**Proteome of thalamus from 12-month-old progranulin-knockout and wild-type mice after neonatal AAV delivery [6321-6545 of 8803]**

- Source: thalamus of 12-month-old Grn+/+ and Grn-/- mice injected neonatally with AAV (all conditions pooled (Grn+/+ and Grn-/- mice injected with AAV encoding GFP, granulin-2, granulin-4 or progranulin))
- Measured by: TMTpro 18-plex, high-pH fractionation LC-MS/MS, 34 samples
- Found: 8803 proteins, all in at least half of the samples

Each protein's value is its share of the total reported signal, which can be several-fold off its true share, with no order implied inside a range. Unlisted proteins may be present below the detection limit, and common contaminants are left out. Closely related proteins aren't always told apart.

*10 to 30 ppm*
- Abi3 – ABI gene family member 3
- Ajap1 – Adherens junction-associated protein 1
- Anapc13 – Anaphase-promoting complex subunit 13
- Arhgef4 – Rho guanine nucleotide exchange factor 4
- Arnt2 – Aryl hydrocarbon receptor nuclear translocator 2
- Bloc1s4 – Biogenesis of lysosome-related organelles complex 1 subunit 4
- Camkmt – Calmodulin-lysine N-methyltransferase
- Ccdc32 – Coiled-coil domain-containing protein 32
- Celf5 – CUGBP, Elav-like family member 5
- Chac2 – Putative glutathione-specific gamma-glutamylcyclotransferase 2
- Cox16 – Cytochrome c oxidase assembly protein COX16 homolog, mitochondrial
- Crybb1 – Beta-crystallin B1
- Cuedc1 – CUE domain-containing protein 1
- Dap – Death-associated protein 1
- Dchs1 – Protocadherin-16
- Degs1 – Sphingolipid delta(4)-desaturase DES1
- Dnph1 – 5-hydroxymethyl-dUMP N-hydrolase
- Dusp19 – Dual specificity protein phosphatase 19
- Dync2li1 – Cytoplasmic dynein 2 light intermediate chain 1
- Eid2 – EP300-interacting inhibitor of differentiation 2
- Erbb4 – Receptor tyrosine-protein kinase erbB-4
- Esf1 – ESF1, nucleolar pre-rRNA processing protein, homolog (S. cerevisiae)
- Extl2 – Glyco_transf_64 domain-containing protein
- Fut11 – GDP-fucose protein O-fucosyltransferase 4
- Gabarap – Uncharacterized protein
- Gfod2 – Glucose-fructose oxidoreductase domain-containing protein 2
- Gkap1 – G kinase-anchoring protein 1
- Glra2 – Glycine receptor subunit alpha-2
- Gpatch8 – G patch domain-containing protein 8
- Gpn1 – GPN-loop GTPase 1
- Gpr151 – G-protein coupled receptor 151 protein
- Grb14 – Growth factor receptor-bound protein 14
- Grk5 – G protein-coupled receptor kinase 5
- Grwd1 – WD_REPEATS_REGION domain-containing protein
- Herc3 – Hect domain and RLD 3
- Hpgds – Hematopoietic prostaglandin D synthase
- Ift172 – Intraflagellar transport protein 172 homolog
- Ift56 – Intraflagellar transport protein 56
- Ighv1-22 – Immunoglobulin heavy variable 1-22
- Kank2 – KN motif and ankyrin repeat domain-containing protein 2
- Keap1 – Kelch-like ECH-associated protein 1
- Ldb1 – LIM domain-binding protein 1
- Limk2 – LIM domain kinase 2
- Lss – Lanosterol synthase
- Lyz2 – Lysozyme C-2
- Lztr1 – Leucine-zipper-like transcriptional regulator 1
- Maf1 – Repressor of RNA polymerase III transcription MAF1 homolog
- Med22 – Mediator of RNA polymerase II transcription subunit 22
- Mpv17l2 – Mpv17-like protein 2
- Mrpl20 – 39S ribosomal protein L20, mitochondrial
- Mrpl33 – Large ribosomal subunit protein bL33m
- Mxra7 – Matrix-remodeling-associated protein 7
- N4bp3 – NEDD4-binding protein 3
- Nacc2 – Nucleus accumbens-associated protein 2
- Ndc1 – Nucleoporin NDC1
- Ndufaf6 – NADH dehydrogenase (ubiquinone) complex I, assembly factor 6
- Nudt7 – Peroxisomal coenzyme A diphosphatase NUDT7
- Nup43 – Nucleoporin Nup43
- Pak4 – Serine/threonine-protein kinase PAK 4
- Pard6a – Partitioning defective 6 homolog alpha
- Plat – Tissue-type plasminogen activator
- Plcg2 – 1-phosphatidylinositol 4,5-bisphosphate phosphodiesterase gamma-2
- Plcxd2 – PI-PLC X domain-containing protein 2
- Plod3 – Multifunctional procollagen lysine hydroxylase and glycosyltransferase LH3
- Pnisr – Arginine/serine-rich protein PNISR
- Ppwd1 – Peptidylprolyl isomerase domain and WD repeat-containing protein 1
- Prl – Growth hormone a1
- Ptgr1 – Prostaglandin reductase 1
- Q32M26 – Uncharacterized protein C11orf87 homolog
- Qpct – Glutaminyl-peptide cyclotransferase
- Rgs12 – Regulator of G-protein-signaling 12
- Ring1 – E3 ubiquitin-protein ligase RING1
- Rnaset2b – Ribonuclease T2-B
- Rpf2 – Ribosome production factor 2 homolog
- Rpusd3 – Mitochondrial mRNA pseudouridine synthase Rpusd3
- Rtn4r – Reticulon-4 receptor
- Scaf11 – SR-related CTD-associated factor 11
- Slc29a1 – Equilibrative nucleoside transporter 1
- Slc4a5 – Anion exchange protein
- Slitrk3 – SLIT and NTRK-like protein 3
- Smarcd3 – SWI/SNF-related matrix-associated actin-dependent regulator of chromatin subfamily D member 3
- Smim26 – Gene model 561, (NCBI)
- Smn – Survival of motor neuron protein
- Sox2 – Transcription factor SOX-2
- Spock3 – Testican-3
- Srsf9 – Serine/arginine-rich splicing factor 9
- Stard3nl – STARD3 N-terminal-like protein
- Steap3 – Metalloreductase STEAP3
- Stk3 – Serine/threonine-protein kinase 3
- Tceal1 – Transcription elongation factor A protein-like 1
- Tmem126b – Complex I assembly factor TMEM126B, mitochondrial
- Tmem135 – Transmembrane protein 135
- Tmem205 – Transmembrane protein 205
- Tmem62 – Transmembrane protein 62
- Tor1a – Torsin-1A
- Trabd – TraB domain-containing protein
- Txnrd3 – Thioredoxin reductase 3
- Wdr73 – WD repeat-containing protein 73
- Xiap – E3 ubiquitin-protein ligase XIAP
- Ybx3 – Y-box-binding protein 3
- Zmat2 – Zinc finger matrin-type protein 2

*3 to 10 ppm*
- 3110040N11Rik – Uncharacterized protein
- Abcc5 – ATP-binding cassette sub-family C member 5
- Acvr1 – Activin receptor type-1
- Acy3 – N-acyl-aromatic-L-amino acid amidohydrolase (carboxylate-forming)
- Afm – Afamin
- Akap13 – A-kinase anchor protein 13
- Akr1b8 – Aldose reductase-related protein 2
- Ankrd46 – Ankyrin repeat domain-containing protein 46
- Anxa1 – Annexin
- Ascc1 – Activating signal cointegrator 1 complex subunit 1
- Atp12a – Potassium-transporting ATPase alpha chain 2
- Atxn3 – Ataxin-3
- Bend6 – BEN domain-containing protein 6
- Bmpr1a – Bone morphogenetic protein receptor type-1A
- Bnip3l – Uncharacterized protein
- Brd3 – Bromodomain-containing protein 3
- Cables2 – CDK5 and ABL1 enzyme substrate 2
- Cacul1 – 2700078E11Rik protein
- Cd180 – CD180 antigen
- Chd2 – Chromodomain-helicase-DNA-binding protein 2
- Chml – Rab proteins geranylgeranyltransferase component A 2
- Cnot7 – CCR4-NOT transcription complex subunit 7
- Commd1 – COMM domain-containing protein
- Cpeb4 – Cytoplasmic polyadenylation element-binding protein 4
- Cstf2t – Cleavage stimulation factor subunit 2 tau variant
- Cxadr – Coxsackievirus and adenovirus receptor homolog
- Dennd6a – Protein DENND6A
- Dipk1b – Divergent protein kinase domain 1B
- Dlg5 – Disks large homolog 5
- Drp2 – Dystrophin-related protein 2
- Dvl1 – Segment polarity protein dishevelled homolog DVL-1
- Ebna1bp2 – Probable rRNA-processing protein EBP2
- Eif2ak3 – Eukaryotic translation initiation factor 2-alpha kinase 3
- Emg1 – Ribosomal RNA small subunit methyltransferase NEP1
- Eml3 – Echinoderm microtubule-associated protein-like 3
- Ep400 – E1A-binding protein p400
- Exd2 – Exonuclease 3'-5' domain-containing protein 2
- Exosc9 – Exosc9 protein
- F11r – Junctional adhesion molecule A
- Fadd – FAS-associated death domain protein
- Fam8a1 – Family with sequence similarity 8, member A1
- Fbxo4 – F-box only protein 4
- Fkbpl – FK506-binding protein-like
- Frs3 – Fibroblast growth factor receptor substrate 3
- Fuca1 – Tissue alpha-L-fucosidase
- Ggact – Gamma-glutamylaminecyclotransferase
- Gm16286 – Predicted gene 16286
- Gm20503 – Guanine nucleotide-binding protein subunit gamma
- Gm50364 – Predicted gene, 50364
- Gramd1a – Protein Aster-A
- Gusb – Beta-glucuronidase
- H6pd – GDH/6PGL endoplasmic bifunctional protein
- Hddc3 – Guanosine-3',5'-bis(diphosphate) 3'-pyrophosphohydrolase MESH1
- Hmbox1 – Homeobox-containing protein 1
- Icmt – Protein-S-isoprenylcysteine O-methyltransferase
- Inpp5d – Phosphatidylinositol 3,4,5-trisphosphate 5-phosphatase 1
- Kcnj9 – G protein-activated inward rectifier potassium channel 3
- Kctd12b – Potassium channel tetramerisation domain-containing 12b
- Kifc3 – Kinesin-like protein KIFC3
- Kxd1 – KxDL motif-containing protein 1
- Lmf2 – Lipase maturation factor 2
- Lonrf2 – LON peptidase N-terminal domain and ring finger 2
- Lrrc20 – Leucine-rich repeat-containing protein 20
- Map2k5 – Dual specificity mitogen-activated protein kinase kinase 5
- Mbnl2 – Muscleblind-like protein 2
- Mcm3ap – MKIAA0572 protein
- Mettl14 – N(6)-adenosine-methyltransferase non-catalytic subunit METTL14
- Mfhas1 – Malignant fibrous histiocytoma-amplified sequence 1 homolog
- Mllt11 – Protein AF1q
- Mtrf1l – Peptide chain release factor 1-like, mitochondrial
- Naa38 – N-alpha-acetyltransferase 38, NatC auxiliary subunit
- Neb – Nebulin
- Nectin3 – Nectin-3
- Nek4 – Serine/threonine-protein kinase Nek4
- Nkiras2 – NF-kappa-B inhibitor-interacting Ras-like protein 2
- Nprl2 – GATOR1 complex protein NPRL2
- Nsrp1 – Nuclear speckle splicing regulatory protein 1
- Nxt2 – NTF2-related export protein 2
- Ostm1 – Osteopetrosis-associated transmembrane protein 1
- Palmd – Palmdelphin
- Panx1 – Pannexin
- Pdcd11 – Protein RRP5 homolog
- Phlpp2 – PH domain leucine-rich repeat-containing protein phosphatase 2
- Plekhb2 – Pleckstrin homology domain-containing family B member 2
- Plekhf1 – Pleckstrin homology domain-containing family F member 1
- Pnma8a – Paraneoplastic antigen-like protein 8A
- Pom121 – Nuclear envelope pore membrane protein POM 121
- Prpf38a – Pre-mRNA-splicing factor 38A
- Prpf39 – Pre-mRNA-processing factor 39
- Ptprc – Receptor-type tyrosine-protein phosphatase C
- Ptrhd1 – Putative peptidyl-tRNA hydrolase PTRHD1
- Q3U452 – ATP synthase subunit alpha
- Rad50 – DNA repair protein RAD50
- Rai1 – Retinoic acid-induced protein 1
- Rassf5 – Ras association domain-containing protein 5
- Rcor1 – REST corepressor 1
- Ric3 – Protein RIC-3
- Riok3 – Serine/threonine-protein kinase RIO3
- Rnf13 – RING-type domain-containing protein
- Scap – Sterol regulatory element-binding protein cleavage-activating protein
- Scn3a – Sodium channel protein type 3 subunit alpha
- Selenos – Selenoprotein S
- Sema4f – Semaphorin-4F
- Setdb1 – Histone-lysine N-methyltransferase SETDB1
- Sft2d2 – Vesicle transport protein
- Slc6a15 – Sodium-dependent neutral amino acid transporter B(0)AT2
- Spa17 – Sperm surface protein Sp17
- Spry2 – Protein sprouty homolog 2
- Stk16 – Serine/threonine-protein kinase 16
- Stxbp4 – Syntaxin-binding protein 4
- Tmbim6 – Bax inhibitor 1
- Tmem19 – Transmembrane protein 19
- Tmem240 – Transmembrane protein 240
- Tpcn1 – Uncharacterized protein
- Tprn – Taperin
- Tram1l1 – Translocating chain-associated membrane protein 1-like 1
- Trh – Pro-thyrotropin-releasing hormone
- Trim24 – Transcription intermediary factor 1-alpha
- Trmt11 – tRNA (guanine(10)-N2)-methyltransferase homolog
- Ubb-ps – Ubiquitin-like domain-containing protein
- Vwc2l – von Willebrand factor C domain-containing protein 2-like
- Wbp4 – WW domain-binding protein 4
- Zc3h12b – Zinc finger CCCH-type-containing 12B
- Zrsr2-ps1 – U2 small nuclear ribonucleoprotein auxiliary factor 35 kDa subunit-related protein 2-like